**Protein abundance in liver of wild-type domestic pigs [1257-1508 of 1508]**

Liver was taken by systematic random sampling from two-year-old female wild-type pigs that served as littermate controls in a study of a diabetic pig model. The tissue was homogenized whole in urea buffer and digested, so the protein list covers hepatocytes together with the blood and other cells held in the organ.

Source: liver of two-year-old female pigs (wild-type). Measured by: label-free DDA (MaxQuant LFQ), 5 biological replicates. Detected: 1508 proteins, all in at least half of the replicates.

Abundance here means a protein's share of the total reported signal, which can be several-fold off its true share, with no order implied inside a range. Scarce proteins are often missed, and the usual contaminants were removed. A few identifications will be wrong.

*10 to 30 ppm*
Aldo-keto reductase family 1 member B1 (AKR1B1); Calpain small subunit 1 (CAPNS1); Caspase-3 (CASP3); Cofilin-2 (CFL2); Creatine kinase B-type (CKB); COP9 signalosome complex subunit 4 (COPS4); Procathepsin L (CTSL); m7GpppX diphosphatase (DCPS); Dynactin subunit 2 (DCTN2); Dolichol-phosphate mannosyltransferase subunit 1 (DPM1); Eukaryotic initiation factor 4A-III (EIF4A3); Fatty-acid amide hydrolase 1 (FAAH); Isocitrate dehydrogenase [NAD] subunit alpha, mitochondrial (IDH3A); Gamma-interferon-inducible-lysosomal thiol reductase (IFI30); Inhibitor of carbonic anhydrase (INHCA); LIM domain and actin-binding protein 1 (LIMA1); Nicotinamide phosphoribosyltransferase (NAMPT); complement component C8 gamma chain precursor (NP_001090921); membrane-associated progesterone receptor component 2 (NP_001090990).
COP9 signalosome complex subunit 2 (NP_001098771); ATP-citrate synthase isoform 2 (NP_001098772); beta-hexosaminidase subunit alpha precursor (NP_001116693); pre-mRNA-processing factor 19 (NP_001121929); ubiquitin-like protein ISG15 (NP_001121941); stromal interaction molecule 1 precursor (NP_001124446); cadherin-1 precursor (NP_001156532); protein AMBP precursor (NP_001157478); actin-related protein 2/3 complex subunit 3 (NP_001172064); sialic acid synthase (NP_001172068); peroxisomal carnitine O-octanoyltransferase (NP_001230146); E3 UFM1-protein ligase 1 (NP_001230369); UPF0568 protein C14orf166 homolog (NP_001230423); small nuclear ribonucleoprotein Sm D2 (NP_001230582); ras-related protein Rab-8A (NP_001230731); chitinase domain-containing protein 1 precursor (NP_001230739); retinol dehydrogenase 16 (all-trans) precursor (NP_001230795); arginine--tRNA ligase, cytoplasmic (NP_001231189); importin-5 (NP_001231230).
thyroid hormone-inducible hepatic protein (NP_001231305); derlin-1 (NP_001231408); splicing factor U2AF 65 kDa subunit (NP_001302733); dihydrolipoyllysine-residue acetyltransferase component of pyruvate dehydrogenase complex, mitochondrial precursor (NP_999159); thioredoxin reductase 1, cytoplasmic (NP_999319); cAMP-dependent protein kinase type II-alpha regulatory subunit (NP_999423); GTPase NRas (NRAS); Platelet-activating factor acetylhydrolase IB subunit alpha (PAFAH1B1); Pyridoxal kinase (PDXK); cAMP-dependent protein kinase type I-alpha regulatory subunit (PRKAR1A); Vitamin K-dependent protein C (PROC); Large ribosomal subunit protein eL31 (RPL31); Solute carrier family 22 member 7 (SLC22A7); ADP/ATP translocase 3 (SLC25A6); Small ubiquitin-related modifier 1 (SUMO1); Bax inhibitor 1 (TMBIM6); vacuolar protein sorting-associated protein 26A isoform X1 (XP_001926034); phosphatidylinositol transfer protein beta isoform isoform X2 (XP_001927816); mitotic checkpoint protein BUB3 isoform X2 (XP_001928080).
ribonuclease T2 (XP_001928120); methylated-DNA--protein-cysteine methyltransferase isoform X3 (XP_001928588); density-regulated protein (XP_001928883); cob(I)yrinic acid a,c-diamide adenosyltransferase, mitochondrial (XP_001929229); peptidyl-prolyl cis-trans isomerase F, mitochondrial isoform X1 (XP_001929518); phenylalanine--tRNA ligase alpha subunit isoform X2 (XP_003123385); alpha-mannosidase 2 (XP_003123871); NADH dehydrogenase (XP_003124094); elongin-B (XP_003124794); N-acetyltransferase 8 (XP_003125054); leucine-rich PPR motif-containing protein, mitochondrial (XP_003125231); tubulin alpha-8 chain (XP_003126645); lysine--tRNA ligase isoform X2 (XP_003126904); dnaJ homolog subfamily A member 2 (XP_003127042); poly(ADP-ribose) glycohydrolase ARH3 (XP_003127836); phosphopantothenate--cysteine ligase isoform X1 (XP_003128149); mitochondrial-processing peptidase subunit beta (XP_003130289); calcyclin-binding protein isoform X1 (XP_003130369); COX assembly mitochondrial protein homolog isoform X1 (XP_003132130).
26S proteasome non-ATPase regulatory subunit 9 (XP_003132922); 2-acylglycerol O-acyltransferase 1 (XP_003133724); NADH dehydrogenase (XP_003133833); 28S ribosomal protein S36, mitochondrial (XP_003134070); acid ceramidase (XP_003134235); arylamine N-acetyltransferase 1 (XP_003134284); glycine--tRNA ligase (XP_003134854); lysophospholipid acyltransferase 5 (XP_003355641); oxysterol-binding protein-related protein 1 isoform X4 (XP_003356430); galactose-1-phosphate uridylyltransferase isoform X1 (XP_003357765); nebulette isoform X11 (XP_003357811); polymerase delta-interacting protein 2 (XP_003358222); NADH dehydrogenase (XP_003361930); tight junction protein ZO-1 isoform X10 (XP_003480471); 26S proteasome non-ATPase regulatory subunit 12 (XP_003483009); V-type proton ATPase subunit B, brain isoform (XP_003483427); splicing factor 3A subunit 1 (XP_003483500); dnaJ homolog subfamily B member 11 isoform X1 (XP_005652418); nicalin isoform X6 (XP_005654770).
protein transport protein Sec24A isoform X3 (XP_005655060); platelet-activating factor acetylhydrolase IB subunit gamma isoform X2 (XP_005655941); isoleucine--tRNA ligase, mitochondrial (XP_005656840); retinoid-inducible serine carboxypeptidase (XP_005657025); carbonyl reductase family member 4 isoform X3 (XP_005657341); asparagine--tRNA ligase, cytoplasmic isoform X1 (XP_005659544); 26S protease regulatory subunit 6A isoform X2 (XP_005660979); asporin isoform X1 (XP_005662305); guanine nucleotide-binding protein G(k) subunit alpha isoform X1 (XP_005663643); twinfilin-1 (XP_005664212); 26S proteasome non-ATPase regulatory subunit 8 (XP_005664641); ruvB-like 2 isoform X1 (XP_005664751); tubulointerstitial nephritis antigen-like isoform X1 (XP_005665216); tapasin (XP_005665941); glutathione S-transferase A4 isoform X1 (XP_005666520); ADP-ribose pyrophosphatase, mitochondrial isoform X2 (XP_005667074); cytochrome b5 reductase 1 isoform X1 (XP_005668066); protein SGT1 homolog (XP_005668506); Golgi integral membrane protein 4 isoform X2 (XP_005670042).
coronin-1C (XP_005670809); alpha-adducin (XP_013833946); putative 2-oxo-4-hydroxy-4-carboxy-5-ureidoimidazoline decarboxylase (XP_013835866); metalloreductase STEAP3 isoform X3 (XP_013839430); CDGSH iron-sulfur domain-containing protein 2 (XP_013844843); regulator of microtubule dynamics protein 1 isoform X5 (XP_013852092); histone-binding protein RBBP4 (XP_013854580); eukaryotic translation initiation factor 3 subunit F (XP_020917931); nuclear mitotic apparatus protein 1 isoform X2 (XP_020918085); lysosomal Pro-X carboxypeptidase (XP_020918233); platelet-activating factor acetylhydrolase IB subunit beta (XP_020918538); C4b-binding protein alpha chain isoform X2 (XP_020918981); probable ATP-dependent RNA helicase DDX58 isoform X1 (XP_020919713); FERM, RhoGEF and pleckstrin domain-containing protein 1 isoform X1 (XP_020921035); tripeptidyl-peptidase 2 isoform X7 (XP_020921548); collagen alpha-2(IV) chain (XP_020921568); clathrin light chain A isoform X4 (XP_020921680); tether containing UBX domain for GLUT4 isoform X2 (XP_020922036); ethanolamine-phosphate cytidylyltransferase isoform X2 (XP_020922088).
polymerase I and transcript release factor (XP_020922642); phosphatidylcholine transfer protein isoform X2 (XP_020922915); transmembrane protein 97 (XP_020923135); plastin-1 (XP_020925236); eukaryotic translation initiation factor 2A isoform X1 (XP_020925259); dynamin-like 120 kDa protein, mitochondrial isoform X4 (XP_020925725); mycophenolic acid acyl-glucuronide esterase, mitochondrial isoform X2 (XP_020926052); surfeit locus protein 1 isoform X3 (XP_020926783); surfeit locus protein 4 (XP_020926787); ornithine aminotransferase, mitochondrial isoform X2 (XP_020927658); methylmalonyl-CoA epimerase, mitochondrial isoform X1 (XP_020928261); canalicular multispecific organic anion transporter 1 (XP_020929369); peroxisomal membrane protein 2 (XP_020929601); sorbin and SH3 domain-containing protein 1 isoform X48 (XP_020929834); long-chain-fatty-acid--CoA ligase 3 isoform X1 (XP_020930228); Golgi reassembly-stacking protein 2 (XP_020930487); cordon-bleu protein-like 1 isoform X11 (XP_020931084); grancalcin isoform X2 (XP_020931433); kynureninase isoform X3 (XP_020931494).
60S ribosomal protein L37a isoform X2 (XP_020931905); lanC-like protein 1 isoform X2 (XP_020932070); ras GTPase-activating protein-binding protein 1 isoform X1 (XP_020932208); programmed cell death protein 6 isoform X2 (XP_020932593); E3 ubiquitin-protein ligase RNF170 isoform X1 (XP_020933511); RNA-binding protein 39 isoform X7 (XP_020933942); succinate--hydroxymethylglutarate CoA-transferase (XP_020934311); putative RNA-binding protein Luc7-like 2 isoform X8 (XP_020934513); TRPM8 channel-associated factor 2-like (XP_020934586); chromobox protein homolog 3 isoform X2 (XP_020934645); lanC-like protein 2 isoform X3 (XP_020935003); methyl-CpG-binding protein 2 (XP_020936461); UDP-N-acetylhexosamine pyrophosphorylase-like protein 1 (XP_020936714); mitochondrial-processing peptidase subunit alpha (XP_020936813); N-acetylserotonin O-methyltransferase-like protein isoform X2 (XP_020937050); peroxisomal multifunctional enzyme type 2 isoform X1 (XP_020937169); solute carrier family 22 member 18 (XP_020938289); glutamine-dependent NAD(+) synthetase isoform X2 (XP_020938300); oxysterol-binding protein 1 (XP_020938654).
dynamin-2 isoform X19 (XP_020939477); tubulin-specific chaperone A (XP_020940134); transducin beta-like protein 2 (XP_020941979); acyl-coenzyme A synthetase ACSM3, mitochondrial isoform X1 (XP_020942173); beta-centractin (XP_020942919); serine protease HTRA2, mitochondrial (XP_020942985); dynactin subunit 1 isoform X12 (XP_020943019); glucosamine 6-phosphate N-acetyltransferase isoform X2 (XP_020943044); N-acetyl-D-glucosamine kinase isoform X2 (XP_020943049); exportin-1 isoform X1 (XP_020943143); atlastin-2 isoform X9 (XP_020943278); regulator of microtubule dynamics protein 2 isoform X2 (XP_020943286); ectonucleotide pyrophosphatase/phosphodiesterase family member 1 isoform X2 (XP_020943603); mitogen-activated protein kinase 3 (XP_020943678); cold shock domain-containing protein E1 isoform X4 (XP_020945664); GDP-L-fucose synthase isoform X2 (XP_020946190); nucleosome assembly protein 1-like 1 isoform X2 (XP_020946741); ras-related protein Rab-5B (XP_020947456); elongation factor Ts, mitochondrial (XP_020947557).
diphosphomevalonate decarboxylase (XP_020949325); 26S proteasome non-ATPase regulatory subunit 7 (XP_020949519); vasodilator-stimulated phosphoprotein isoform X7 (XP_020950224); cingulin-like protein 1 isoform X2 (XP_020950335); heterogeneous nuclear ribonucleoprotein R isoform X2 (XP_020951173); proteasome subunit beta type-2 (XP_020951579); ubiquitin carboxyl-terminal hydrolase 14 isoform X2 (XP_020951820); far upstream element-binding protein 1 isoform X16 (XP_020952097); erythrocyte membrane protein band 4.2 isoform X2 (XP_020952692); nuclear factor 1 A-type isoform X6 (XP_020953444); allograft inflammatory factor 1 isoform X1 (XP_020953960); chloride intracellular channel protein 1 (XP_020954121); ras GTPase-activating-like protein IQGAP1 (XP_020954569); sec1 family domain-containing protein 1 isoform X4 (XP_020955562); transmembrane protein 33 isoform X1 (XP_020956015); signal recognition particle subunit SRP72 (XP_020956195); microsomal glutathione S-transferase 2 (XP_020956337); OCIA domain-containing protein 1 isoform X1 (XP_020956854); glucose-6-phosphate exchanger SLC37A4 isoform X6 (XP_020957708).
folate receptor 2 isoform X1 (XP_020957836); trans-3-hydroxy-L-proline dehydratase isoform X2 (XP_020958364).

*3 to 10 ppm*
ADP-ribosylation factor-like protein 3 (ARL3); Alpha-endosulfine (ENSA); Flotillin-1 (FLOT1); Metaxin-2 (MTX2); Myosin regulatory light polypeptide 9 (MYL9); Nicotinamide N-methyltransferase (NNMT); DDRGK domain-containing protein 1 (NP_001177141); A-kinase anchor protein 2 (NP_001191110); transcription elongation factor A protein 1 (NP_001230609); dnaJ homolog subfamily B member 1 (NP_001231359); alpha-1-antichymotrypsin 2 precursor (NP_998952); arylsulfatase A precursor (NP_999098); Protein S100-A11 (S100A11); mitochondrial import inner membrane translocase subunit TIM44 (XP_003123248); histidine--tRNA ligase, cytoplasmic isoform X2 (XP_003124081); vitamin K epoxide reductase complex subunit 1-like protein 1 (XP_003124493); NADH dehydrogenase (XP_003126763); vitamin K-dependent gamma-carboxylase (XP_003354792); protein CutA isoform X2 (XP_003356657); apoptosis inhibitor 5 isoform X2 (XP_005661041); 28 kDa heat- and acid-stable phosphoprotein (XP_005661932); NADH dehydrogenase (XP_005663224); methylenetetrahydrofolate reductase isoform X5 (XP_005665053); exportin-5 (XP_005666094); peptidyl-tRNA hydrolase 2, mitochondrial (XP_005669059).
afadin isoform X9 (XP_013839743); nucleoprotein TPR isoform X1 (XP_020919475); transmembrane 9 superfamily member 2 (XP_020921513); adapter molecule crk isoform X1 (XP_020921697); heterogeneous nuclear ribonucleoprotein H3 isoform X2 (XP_020927605); eIF-2-alpha kinase activator GCN1 (XP_020928793); RNA-binding protein Raly isoform X7 (XP_020933471); casein kinase II subunit alpha (XP_020933851); AP-2 complex subunit alpha-2 isoform X2 (XP_020938240); leucine--tRNA ligase, cytoplasmic (XP_020940620); eukaryotic peptide chain release factor GTP-binding subunit ERF3A isoform X2 (XP_020942250); isoleucine--tRNA ligase, cytoplasmic isoform X1 (XP_020942644); threonine synthase-like 2 (XP_020942936); eukaryotic translation initiation factor 3 subunit C (XP_020943699); U1 small nuclear ribonucleoprotein 70 kDa (XP_020950368).

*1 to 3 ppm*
LIM domain only protein 7 isoform X39 (XP_020921387).